**Slc44a2 (Uncharacterized protein), Cavia porcellus [A0A286X7X5]**

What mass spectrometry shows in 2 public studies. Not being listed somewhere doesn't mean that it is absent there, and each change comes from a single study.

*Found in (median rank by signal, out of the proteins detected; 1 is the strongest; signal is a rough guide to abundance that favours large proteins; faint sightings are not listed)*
- cochlea — no. 410 of 1300 (1 study)
- sclera — no. 1200 of 6100 (1 study)
- retina — no. 2500 of 6600 (1 study)